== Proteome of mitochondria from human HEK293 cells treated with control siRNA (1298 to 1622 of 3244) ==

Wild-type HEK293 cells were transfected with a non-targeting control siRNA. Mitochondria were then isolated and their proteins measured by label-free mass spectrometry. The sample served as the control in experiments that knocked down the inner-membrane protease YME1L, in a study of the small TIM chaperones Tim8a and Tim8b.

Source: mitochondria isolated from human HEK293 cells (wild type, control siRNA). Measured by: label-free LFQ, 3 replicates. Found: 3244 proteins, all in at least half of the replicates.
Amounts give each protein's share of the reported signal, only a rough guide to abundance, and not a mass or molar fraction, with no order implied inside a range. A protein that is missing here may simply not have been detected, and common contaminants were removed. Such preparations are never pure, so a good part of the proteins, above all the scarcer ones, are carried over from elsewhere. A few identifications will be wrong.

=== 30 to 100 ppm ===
ABCC1 (Multidrug resistance-associated protein 1): usual location: cell membrane and basolateral cell membrane; ABCF1 (ATP-binding cassette sub-family F member 1): usual location: cytoplasm and nucleus; ACAA1 (3-ketoacyl-CoA thiolase, peroxisomal): usual location: peroxisome; ACAD11 (Acyl-CoA dehydrogenase family member 11): usual location: peroxisome and mitochondrion; ACADS (Short-chain specific acyl-CoA dehydrogenase, mitochondrial): usual location: mitochondrion; ACP2 (Lysosomal acid phosphatase): usual location: lysosome; ACP6 (Lysophosphatidic acid phosphatase type 6): usual location: mitochondrion; ACTR1A (Alpha-centractin): usual location: cytoplasm and cytoskeleton; ADGRL2 (Adhesion G protein-coupled receptor L2): usual location: postsynaptic cell membrane; ADPRS (ADP-ribosylhydrolase ARH3): usual location: nucleus and cytoplasm.
ADSS2 (Adenylosuccinate synthetase isozyme 2): usual location: cytoplasm and mitochondrion; AGPAT5 (1-acyl-sn-glycerol-3-phosphate acyltransferase epsilon): usual location: endoplasmic reticulum and nucleus; AHSA1 (Activator of 90 kDa heat shock protein ATPase homolog 1): usual location: cytoplasm and cytosol; AIMP1 (Aminoacyl tRNA synthase complex-interacting multifunctional protein 1): usual location: nucleus and cytoplasm; AIMP2 (Aminoacyl tRNA synthase complex-interacting multifunctional protein 2): usual location: cytoplasm and cytosol; ALDH1A2 (Retinal dehydrogenase 2): usual location: cytoplasm; ALDH1L2 (Mitochondrial 10-formyltetrahydrofolate dehydrogenase): usual location: mitochondrion; ANGEL1 (Protein angel homolog 1); ANKLE2 (Ankyrin repeat and LEM domain-containing protein 2): usual location: endoplasmic reticulum; ANO6 (Anoctamin-6): usual location: cell membrane.
ANP32B (Acidic leucine-rich nuclear phosphoprotein 32 family member B): usual location: nucleus and cytoplasm; ANXA5 (Annexin A5); ANXA6 (Annexin A6): usual location: cytoplasm and melanosome; AP2M1 (AP-2 complex subunit mu): usual location: cell membrane and membrane; AP3D1 (AP-3 complex subunit delta-1): usual location: cytoplasm and Golgi; APLP2 (Amyloid beta precursor like protein 2): usual location: cell membrane and nucleus; APOOL (MICOS complex subunit MIC27): usual location: mitochondrion; ARF4 (ADP-ribosylation factor 4): usual location: Golgi and membrane; ARHGEF2 (Rho guanine nucleotide exchange factor 2): usual location: cytoplasm and cytoskeleton; ARL6IP5 (PRA1 family protein 3): usual location: endoplasmic reticulum and cell membrane.
ARMC10 (Armadillo repeat-containing protein 10): usual location: endoplasmic reticulum and mitochondrion; ARPC3 (Actin-related protein 2/3 complex subunit 3): usual location: cytoplasm and cytoskeleton; ASNS (Asparagine synthetase [glutamine-hydrolyzing]); ATP2B4 (Plasma membrane calcium-transporting ATPase 4): usual location: cell membrane and cell projection; ATP6V1C1 (V-type proton ATPase subunit C 1): usual location: cytoplasmic vesicle and secretory vesicle; ATP6V1F (V-type proton ATPase subunit F): usual location: cytoplasmic vesicle and secretory vesicle; ATP6V1G1 (V-type proton ATPase subunit G 1): usual location: apical cell membrane; ATPAF2 (ATP synthase mitochondrial F1 complex assembly factor 2): usual location: mitochondrion; BAG2 (BAG family molecular chaperone regulator 2); BAIAP2 (BAR/IMD domain-containing adapter protein 2): usual location: cytoplasm and membrane.
BAIAP2L1 (BAR/IMD domain-containing adapter protein 2-like 1): usual location: cytoplasm and cytoskeleton; BCAP29 (B-cell receptor-associated protein 29): usual location: endoplasmic reticulum; BOLA2 (BolA-like protein 2): usual location: cytoplasm and nucleus; BOLA3 (BolA-like protein 3): usual location: mitochondrion; BPNT2 (Golgi-resident adenosine 3',5'-bisphosphate 3'-phosphatase): usual location: Golgi; C6orf120 (UPF0669 protein C6orf120): usual location: secreted; C8orf82 (UPF0598 protein C8orf82); CACYBP (Calcyclin-binding protein): usual location: nucleus and cytoplasm; CALD1 (Caldesmon): usual location: cytoplasm and cytoskeleton; CBR4 (3-oxoacyl-[acyl-carrier-protein] reductase): usual location: mitochondrion.
CCDC134 (Coiled-coil domain-containing protein 134): usual location: endoplasmic reticulum and secreted; CD99 (CD99 antigen): usual location: membrane; CD99L2 (CD99 antigen-like protein 2): usual location: cell membrane and cell junction; CDS2 (Phosphatidate cytidylyltransferase 2): usual location: endoplasmic reticulum; CHCHD6 (MICOS complex subunit MIC25): usual location: mitochondrion; CHD4 (Chromodomain-helicase-DNA-binding protein 4): usual location: nucleus and cytoplasm; CLIC1 (Chloride intracellular channel protein 1): usual location: nucleus and cytoplasm; CLTA (Clathrin light chain A): usual location: cytoplasmic vesicle membrane and membrane; CMC2 (COX assembly mitochondrial protein 2 homolog): usual location: mitochondrion; COA5 (Cytochrome c oxidase assembly factor 5).
COASY (Bifunctional coenzyme A synthase): usual location: cytoplasm and mitochondrion; COL4A1/COL4A5 (Collagen alpha-1(IV) chain): usual location: secreted and extracellular space; COMTD1 (Catechol O-methyltransferase domain-containing protein 1): usual location: membrane; COQ6 (Ubiquinone biosynthesis monooxygenase COQ6, mitochondrial): usual location: mitochondrion and Golgi; COX11 (Cytochrome c oxidase assembly protein COX11, mitochondrial): usual location: mitochondrion; CSDE1 (Cold shock domain-containing protein E1): usual location: cytoplasm and stress granule; CSE1L (Exportin-2): usual location: cytoplasm and nucleus; CSTB (Cystatin-B): usual location: cytoplasm and nucleus; CTPS1 (CTP synthase 1): usual location: cytoplasm and cytosol; CTSA (Lysosomal protective protein): usual location: lysosome.
CUTA (Protein CutA); CYFIP1 (Cytoplasmic FMR1-interacting protein 1): usual location: cytoplasm and perinuclear region; DCAKD (Dephospho-CoA kinase domain-containing protein); DCTN1 (Dynactin subunit 1): usual location: cytoplasm and cytoskeleton; DDT/DDTL (D-dopachrome decarboxylase): usual location: cytoplasm; DDX6 (Probable ATP-dependent RNA helicase DDX6): usual location: cytoplasm and p-body; DECR1 (2,4-dienoyl-CoA reductase [(3E)-enoyl-CoA-producing], mitochondrial): usual location: mitochondrion; DHRS7 (Dehydrogenase/reductase SDR family member 7): usual location: endoplasmic reticulum; DIAPH1 (Protein diaphanous homolog 1): usual location: cell membrane and cell projection; DMAC1 (Distal membrane-arm assembly complex protein 1): usual location: mitochondrion.
DNAJA2 (DnaJ homolog subfamily A member 2): usual location: membrane; DNAJC3 (DnaJ homolog subfamily C member 3): usual location: endoplasmic reticulum; DNM1L (Dynamin-1-like protein): usual location: cytoplasm and cytosol; DOCK7 (Dedicator of cytokinesis protein 7): usual location: cell projection and axon; DPYSL3 (Dihydropyrimidinase-related protein 3): usual location: cytoplasm and cell projection; DYNC1LI1 (Cytoplasmic dynein 1 light intermediate chain 1): usual location: cytoplasm and chromosome; DYNLRB1 (Dynein light chain roadblock-type 1): usual location: cytoplasm and cytoskeleton; EFNB1 (Ephrin-B1): usual location: cell membrane and membrane raft; EFTUD2 (116 kDa U5 small nuclear ribonucleoprotein component): usual location: nucleus; EIF1AX/EIF1AY (Eukaryotic translation initiation factor 1A, X-chromosomal): usual location: cytoplasm.
EIF2S3/EIF2S3B (Eukaryotic translation initiation factor 2 subunit 3): usual location: cytoplasm and cytosol; EIF3C/EIF3CL (Eukaryotic translation initiation factor 3 subunit C): usual location: cytoplasm; EIF3F (Eukaryotic translation initiation factor 3 subunit F): usual location: cytoplasm; EIF3K (Eukaryotic translation initiation factor 3 subunit K): usual location: nucleus and cytoplasm; EIF3L (Eukaryotic translation initiation factor 3 subunit L): usual location: cytoplasm; EIF4H (Eukaryotic translation initiation factor 4H): usual location: cytoplasm and perinuclear region; ELMOD2 (ELMO domain-containing protein 2); EMC4 (ER membrane protein complex subunit 4): usual location: endoplasmic reticulum; ENAH (Protein enabled homolog): usual location: cytoplasm and cytoskeleton; ENDOG (Endonuclease G, mitochondrial): usual location: mitochondrion.
ENPP4 (Bis(5'-adenosyl)-triphosphatase ENPP4): usual location: cell membrane; EPHA7 (Ephrin type-A receptor 7): usual location: cell membrane; EPS15L1 (Epidermal growth factor receptor substrate 15-like 1): usual location: cell membrane and nucleus; ETHE1 (Persulfide dioxygenase ETHE1, mitochondrial): usual location: cytoplasm and nucleus; EXOC4 (Exocyst complex component 4): usual location: midbody and midbody ring; EXOC7 (Exocyst complex component 7): usual location: cytoplasm and cytosol; FADS2 (Acyl-CoA 6-desaturase): usual location: endoplasmic reticulum; FARSB (Phenylalanine--tRNA ligase beta subunit): usual location: cytoplasm; FEN1 (Flap endonuclease 1): usual location: nucleus and nucleolus; FKBP2 (Peptidyl-prolyl cis-trans isomerase FKBP2): usual location: endoplasmic reticulum.
FKBP9 (Peptidyl-prolyl cis-trans isomerase FKBP9): usual location: endoplasmic reticulum; FNDC3A (Fibronectin type-III domain-containing protein 3A): usual location: Golgi; FSCN1 (Fascin): usual location: cytoplasm and cytosol; FUBP1 (Far upstream element-binding protein 1): usual location: nucleus; FUCA1 (Tissue alpha-L-fucosidase): usual location: lysosome; GIPC1 (PDZ domain-containing protein GIPC1): usual location: cytoplasm and membrane; GJA1 (Gap junction alpha-1 protein): usual location: cell membrane and cell junction; GK2 (Glycerol kinase 2): usual location: mitochondrion and cytoplasm; GLOD4 (Glyoxalase domain-containing protein 4): usual location: mitochondrion; GNA11 (Guanine nucleotide-binding protein subunit alpha-11): usual location: cell membrane and cytoplasm.
GNB4 (Guanine nucleotide-binding protein subunit beta-4); GNPAT (Dihydroxyacetone phosphate acyltransferase): usual location: peroxisome; GPC4 (Glypican-4): usual location: cell membrane and secreted; GUF1 (Translation factor GUF1, mitochondrial): usual location: mitochondrion; GUSB (Beta-glucuronidase): usual location: lysosome; HEBP1 (Heme-binding protein 1): usual location: cytoplasm; HIP1 (Huntingtin-interacting protein 1): usual location: cytoplasm and nucleus; HMGA1 (High mobility group protein HMG-I/HMG-Y): usual location: nucleus and chromosome; HMGB3 (High mobility group protein B3): usual location: nucleus and chromosome; HMGCL (Hydroxymethylglutaryl-CoA lyase, mitochondrial): usual location: mitochondrion and peroxisome.
HNRNPH3 (Heterogeneous nuclear ribonucleoprotein H3): usual location: nucleus; HS2ST1 (Heparan sulfate 2-O-sulfotransferase 1): usual location: Golgi; HSD17B8 ((3R)-3-hydroxyacyl-CoA dehydrogenase): usual location: mitochondrion; HSDL1 (Inactive hydroxysteroid dehydrogenase-like protein 1): usual location: mitochondrion; HTATIP2 (Protein HTATIP2): usual location: cytoplasm; IDE (Insulin-degrading enzyme): usual location: cytoplasm and cytosol; IMPDH2 (Inosine-5'-monophosphate dehydrogenase 2): usual location: cytoplasm and nucleus; ISCA1 (Iron-sulfur cluster assembly 1 homolog, mitochondrial): usual location: mitochondrion; ITGA2 (Integrin alpha-2): usual location: membrane; ITM2B (Integral membrane protein 2B): usual location: Golgi and cell membrane.
ITPR2 (Inositol 1,4,5-trisphosphate-gated calcium channel ITPR2): usual location: endoplasmic reticulum and cytoplasmic vesicle; JPT1 (Jupiter microtubule associated homolog 1): usual location: nucleus and cytoplasm; KLC1 (Kinesin light chain 1): usual location: cell projection and growth cone; KPNA6/KPNA5 (Importin subunit alpha-7); LACTB (Serine beta-lactamase-like protein LACTB, mitochondrial): usual location: mitochondrion; LAMTOR3 (Ragulator complex protein LAMTOR3): usual location: late endosome membrane; LARS1 (Leucine--tRNA ligase, cytoplasmic): usual location: cytoplasm; LIPA (Lysosomal acid lipase/cholesteryl ester hydrolase): usual location: lysosome; LMNA (Prelamin-A/C): usual location: nucleus and nucleoplasm; LMNB2 (Lamin-B2): usual location: nucleus.
LPCAT1 (Lysophosphatidylcholine acyltransferase 1): usual location: endoplasmic reticulum and Golgi; LRRC1 (Leucine-rich repeat-containing protein 1): usual location: cytoplasm and membrane; LYRM4 (LYR motif-containing protein 4): usual location: mitochondrion and nucleus; MAP4 (Microtubule-associated protein 4): usual location: cytoplasm and cytoskeleton; MAT2A (S-adenosylmethionine synthase isoform type-2); MBLAC2 (Acyl-coenzyme A thioesterase MBLAC2): usual location: endoplasmic reticulum and cell membrane; MCUB (Calcium uniporter regulatory subunit MCUb, mitochondrial): usual location: mitochondrion; MDH1 (Malate dehydrogenase, cytoplasmic): usual location: cytoplasm and cytosol; METTL15 (12S rRNA N(4)-cytidine methyltransferase METTL15): usual location: mitochondrion; METTL17 (Ribosome assembly protein METTL17, mitochondrial): usual location: mitochondrion.
MFN1 (Mitofusin-1): usual location: mitochondrion and cytoplasm; MIA2 (Melanoma inhibitory activity protein 2): usual location: endoplasmic reticulum; MICOS13 (MICOS complex subunit MIC13): usual location: mitochondrion; MINPP1 (Multiple inositol polyphosphate phosphatase 1): usual location: endoplasmic reticulum and secreted; MKI67 (Proliferation marker protein Ki-67): usual location: chromosome and nucleus; MOSPD2 (Motile sperm domain-containing protein 2): usual location: endoplasmic reticulum; MPC2 (Mitochondrial pyruvate carrier 2): usual location: mitochondrion; MPP1 (55 kDa erythrocyte membrane protein): usual location: cell membrane and cell projection; MPP7 (MAGUK p55 subfamily member 7): usual location: membrane and lateral cell membrane; MRPL21 (Large ribosomal subunit protein bL21m): usual location: mitochondrion.
MRPL22 (Large ribosomal subunit protein uL22m): usual location: mitochondrion; MRPL32 (Large ribosomal subunit protein bL32m): usual location: mitochondrion; MRPL34 (Large ribosomal subunit protein bL34m): usual location: mitochondrion; MRS2 (Magnesium transporter MRS2 homolog, mitochondrial): usual location: mitochondrion; MT-ND2 (NADH-ubiquinone oxidoreductase chain 2): usual location: mitochondrion; MTCH1 (Mitochondrial carrier homolog 1): usual location: mitochondrion; MTFP1 (Mitochondrial fission process protein 1): usual location: mitochondrion; MTIF2 (Translation initiation factor IF-2, mitochondrial): usual location: mitochondrion; MTRF1 (Peptide chain release factor 1, mitochondrial): usual location: mitochondrion; MTX3 (Metaxin-3): usual location: mitochondrion.
MUL1 (Mitochondrial ubiquitin ligase activator of NFKB 1): usual location: mitochondrion and peroxisome; MXRA7 (Matrix-remodeling-associated protein 7): usual location: membrane; NCBP2AS2 (Protein NCBP2AS2); NCKAP1 (Nck-associated protein 1): usual location: cell membrane and cell projection; NCR3LG1 (Natural cytotoxicity triggering receptor 3 ligand 1): usual location: cell membrane; NECAP2 (Adaptin ear-binding coat-associated protein 2): usual location: cytoplasmic vesicle and clathrin-coated vesicle membrane; NOTCH2 (Neurogenic locus notch homolog protein 2): usual location: cell membrane and nucleus; NUP188 (Nucleoporin NUP188): usual location: nucleus and nuclear pore complex; NUP54 (Nucleoporin p54): usual location: nucleus and nuclear pore complex; OXSM (3-oxoacyl-[acyl-carrier-protein] synthase, mitochondrial): usual location: mitochondrion.
P3H3 (Prolyl 3-hydroxylase 3): usual location: endoplasmic reticulum; P4HA2 (Prolyl 4-hydroxylase subunit alpha-2): usual location: endoplasmic reticulum; PACSIN3 (Protein kinase C and casein kinase substrate in neurons protein 3): usual location: cytoplasm and cell membrane; PARD3 (Partitioning defective 3 homolog): usual location: cytoplasm and endomembrane system; PARS2 (Probable proline--tRNA ligase, mitochondrial): usual location: mitochondrion; PDCD5 (Programmed cell death protein 5); PDK2 ([Pyruvate dehydrogenase (acetyl-transferring)] kinase isozyme 2, mitochondrial): usual location: mitochondrion; PEX14 (Peroxisomal membrane protein PEX14): usual location: peroxisome; PFAS (Phosphoribosylformylglycinamidine synthase): usual location: cytoplasm; PFKL (ATP-dependent 6-phosphofructokinase, liver type): usual location: cytoplasm.
PIN4 (Peptidyl-prolyl cis-trans isomerase NIMA-interacting 4): usual location: nucleus and nucleolus; PISD (Phosphatidylserine decarboxylase proenzyme, mitochondrial): usual location: mitochondrion and cytoplasm; PLGRKT (Plasminogen receptor (KT)): usual location: cell membrane; PLOD2 (Procollagen-lysine,2-oxoglutarate 5-dioxygenase 2): usual location: rough endoplasmic reticulum membrane; PNP (Purine nucleoside phosphorylase): usual location: cytoplasm; POLG2 (DNA polymerase subunit gamma-2): usual location: mitochondrion; POMK (Protein O-mannose kinase): usual location: endoplasmic reticulum; PPP5C (Serine/threonine-protein phosphatase 5): usual location: nucleus and cytoplasm; PRKAR2A (cAMP-dependent protein kinase type II-alpha regulatory subunit): usual location: cytoplasm and cell membrane; PRPF8 (Pre-mRNA-processing-splicing factor 8): usual location: nucleus.
PRPS1 (Ribose-phosphate pyrophosphokinase 1); PSIP1 (PC4 and SFRS1-interacting protein): usual location: nucleus; PSMA1 (Proteasome subunit alpha type-1): usual location: cytoplasm and nucleus; PSMC1 (26S proteasome regulatory subunit 4): usual location: cytoplasm and nucleus; PSMD11 (26S proteasome non-ATPase regulatory subunit 11): usual location: nucleus and cytoplasm; QSOX2 (Sulfhydryl oxidase 2): usual location: membrane and secreted; QTRT1 (Queuine tRNA-ribosyltransferase catalytic subunit 1): usual location: cytoplasm and mitochondrion; RAB11FIP1 (Rab11 family-interacting protein 1): usual location: recycling endosome and cytoplasmic vesicle; RAB13 (Ras-related protein Rab-13): usual location: cell membrane and cytoplasmic vesicle membrane; RAB23 (Ras-related protein Rab-23): usual location: cell membrane and cytoplasm.
RAB5A (Ras-related protein Rab-5A): usual location: cell membrane and early endosome membrane; RAP1A (Ras-related protein Rap-1A): usual location: cell membrane and cytoplasm; RBM12 (RNA-binding protein 12): usual location: nucleus; RBM8A (RNA-binding protein 8A): usual location: nucleus and cytoplasm; RBMX/RBMXL1 (RNA-binding motif protein, X chromosome): usual location: nucleus; RDH14 (Retinol dehydrogenase 14); RER1 (Protein RER1): usual location: Golgi; RIDA (2-iminobutanoate/2-iminopropanoate deaminase): usual location: cytoplasm and nucleus; RNF13 (E3 ubiquitin-protein ligase RNF13): usual location: endoplasmic reticulum and late endosome membrane; ROCK2 (Rho-associated protein kinase 2): usual location: cytoplasm and cell membrane.
ROMO1 (Reactive oxygen species modulator 1): usual location: mitochondrion; RPL27 (Large ribosomal subunit protein eL27): usual location: cytoplasm and cytosol; RPL28 (Large ribosomal subunit protein eL28): usual location: cytoplasm; RPL35 (Large ribosomal subunit protein uL29): usual location: cytoplasm; RPL35A (Large ribosomal subunit protein eL33): usual location: cytoplasm; RPS11 (Small ribosomal subunit protein uS17): usual location: cytoplasm and nucleus; RPS15A (Small ribosomal subunit protein uS8): usual location: cytoplasm and nucleus; RPS17 (Small ribosomal subunit protein eS17): usual location: cytoplasm and nucleus; RPS28 (Small ribosomal subunit protein eS28): usual location: cytoplasm and cytosol; RPS9 (Small ribosomal subunit protein uS4): usual location: cytoplasm and nucleus.
RRAS2 (Ras-related protein R-Ras2): usual location: cell membrane and Golgi; RTCB (RNA-splicing ligase RtcB homolog): usual location: nucleus and cytoplasm; RTN1 (Reticulon-1): usual location: endoplasmic reticulum and Golgi; RTRAF (RNA transcription, translation and transport factor protein): usual location: nucleus and cytoplasm; S100A10 (Protein S100-A10); SAFB (Scaffold attachment factor B1): usual location: nucleus; SARS1 (Serine--tRNA ligase, cytoplasmic): usual location: cytoplasm and nucleus; SCAMP1 (Secretory carrier-associated membrane protein 1): usual location: Golgi and recycling endosome membrane; SCAMP2 (Secretory carrier-associated membrane protein 2): usual location: Golgi and recycling endosome membrane; SCCPDH (Saccharopine dehydrogenase-like oxidoreductase).
SCD (Stearoyl-CoA desaturase): usual location: endoplasmic reticulum; SCFD1 (Sec1 family domain-containing protein 1): usual location: cytoplasm and endoplasmic reticulum; SDHAF2 (Succinate dehydrogenase assembly factor 2, mitochondrial): usual location: mitochondrion; SDR39U1 (Epimerase family protein SDR39U1); SEC23A (Protein transport protein Sec23A): usual location: cytoplasmic vesicle and copii-coated vesicle membrane; SEC62 (Translocation protein SEC62): usual location: endoplasmic reticulum; SELENOF (Selenoprotein F): usual location: endoplasmic reticulum; SFXN2 (Sideroflexin-2): usual location: mitochondrion; SLC27A2 (Long-chain fatty acid transport protein 2): usual location: endoplasmic reticulum and peroxisome; SLC30A1 (Proton-coupled zinc antiporter SLC30A1): usual location: cell membrane and basolateral cell membrane.
SLC30A9 (Proton-coupled zinc antiporter SLC30A9, mitochondrial): usual location: mitochondrion and nucleus; SLC38A2 (Sodium-coupled neutral amino acid symporter 2): usual location: cell membrane; SLC7A5 (Large neutral amino acids transporter small subunit 1): usual location: apical cell membrane and cell membrane; SMIM8 (Small integral membrane protein 8): usual location: membrane; SMPD4 (Sphingomyelin phosphodiesterase 4): usual location: endoplasmic reticulum and Golgi; SNRNP200 (U5 small nuclear ribonucleoprotein 200 kDa helicase): usual location: nucleus; SNRNP70 (U1 small nuclear ribonucleoprotein 70 kDa): usual location: nucleus and nucleoplasm; SNRPD2 (Small nuclear ribonucleoprotein Sm D2): usual location: cytoplasm and cytosol; SNRPD3 (Small nuclear ribonucleoprotein Sm D3): usual location: cytoplasm and cytosol; SNTB1 (Beta-1-syntrophin): usual location: cell membrane and sarcolemma.
SNTB2 (Beta-2-syntrophin): usual location: membrane and cytoplasmic vesicle; SNX3 (Sorting nexin-3): usual location: early endosome and cytoplasmic vesicle; SPG7 (Mitochondrial inner membrane m-AAA protease component paraplegin): usual location: mitochondrion; SPINT2 (Kunitz-type protease inhibitor 2): usual location: cell membrane and cytoplasm; SPNS1 (Protein spinster homolog 1): usual location: lysosome and mitochondrion; SQOR (Sulfide:quinone oxidoreductase, mitochondrial): usual location: mitochondrion; SRGAP2 (SLIT-ROBO Rho GTPase-activating protein 2): usual location: cell membrane and cell projection; SRP9 (Signal recognition particle 9 kDa protein): usual location: cytoplasm; SRPK1 (SRSF protein kinase 1): usual location: cytoplasm and nucleus; ST13/ST13P5/ST13P4 (Hsc70-interacting protein): usual location: cytoplasm.
STIM1 (Stromal interaction molecule 1): usual location: cell membrane and endoplasmic reticulum; STMN1 (Stathmin): usual location: cytoplasm and cytoskeleton; STX8 (Syntaxin-8): usual location: membrane; SUOX (Sulfite oxidase, mitochondrial): usual location: mitochondrion; SURF1 (Surfeit locus protein 1): usual location: mitochondrion; TBCA (Tubulin-specific chaperone A): usual location: cytoplasm and cytoskeleton; TBCE (Tubulin-specific chaperone E): usual location: cytoplasm and cytoskeleton; TCERG1 (Transcription elongation regulator 1): usual location: nucleus; TCOF1 (Treacle protein): usual location: nucleus and nucleolus; TEFM (Transcription elongation factor, mitochondrial): usual location: mitochondrion.
TFB1M (Dimethyladenosine transferase 1, mitochondrial): usual location: mitochondrion; TFG (Protein TFG): usual location: endoplasmic reticulum; TMEM109 (Voltage-gated monoatomic cation channel TMEM109): usual location: nucleus and endoplasmic reticulum; TMEM11 (Transmembrane protein 11, mitochondrial): usual location: mitochondrion; TMEM165 (Putative divalent cation/proton antiporter TMEM165): usual location: Golgi; TMEM205 (Transmembrane protein 205): usual location: membrane; TMEM214 (Transmembrane protein 214): usual location: endoplasmic reticulum; TMEM33 (Transmembrane protein 33): usual location: endoplasmic reticulum and melanosome; TMEM65 (Transmembrane protein 65): usual location: cell membrane and mitochondrion; TMEM87A (Transmembrane protein 87A): usual location: cell membrane and Golgi.
TMX3 (Protein disulfide-isomerase TMX3): usual location: endoplasmic reticulum; TNPO1 (Transportin-1): usual location: cytoplasm and nucleus; TNPO3 (Transportin-3): usual location: nucleus and cytoplasm; TOR1AIP1 (Torsin-1A-interacting protein 1): usual location: nucleus; TPP1 (Tripeptidyl-peptidase 1): usual location: lysosome and melanosome; TRABD (TraB domain-containing protein); TRNT1 (CCA tRNA nucleotidyltransferase 1, mitochondrial): usual location: mitochondrion and cytoplasm; TRUB2 (Pseudouridylate synthase TRUB2, mitochondrial): usual location: mitochondrion; TUBG1/TUBG2 (Tubulin gamma-1 chain): usual location: cytoplasm and cytoskeleton; TXNDC15 (Thioredoxin domain-containing protein 15): usual location: cell projection and cilium membrane.
TYSND1 (Peroxisomal leader peptide-processing protease): usual location: peroxisome; UBE2G2 (Ubiquitin-conjugating enzyme E2 G2): usual location: endoplasmic reticulum and lipid droplet; UBQLN2 (Ubiquilin-2): usual location: cytoplasm and nucleus; UBXN4 (UBX domain-containing protein 4): usual location: endoplasmic reticulum and nucleus; UFC1 (Ubiquitin-fold modifier-conjugating enzyme 1); UPF1 (Regulator of nonsense transcripts 1): usual location: cytoplasm and p-body; UQCC4 (Ubiquinol-cytochrome c reductase complex assembly factor 4): usual location: mitochondrion; VAMP7 (Vesicle-associated membrane protein 7): usual location: cytoplasmic vesicle and secretory vesicle membrane; VMA21 (Vacuolar ATPase assembly integral membrane protein VMA21): usual location: endoplasmic reticulum and cytoplasmic vesicle; VPS13A (Intermembrane lipid transfer protein VPS13A): usual location: mitochondrion and endoplasmic reticulum.
WASHC4 (WASH complex subunit 4): usual location: early endosome; YBX3 (Y-box-binding protein 3): usual location: cytoplasm and nucleus; YWHAG (14-3-3 protein gamma): usual location: cytoplasm and cytosol; ZC3HAV1 (Zinc finger CCCH-type antiviral protein 1): usual location: cytoplasm and nucleus; ZYX (Zyxin): usual location: cytoplasm and cytoskeleton.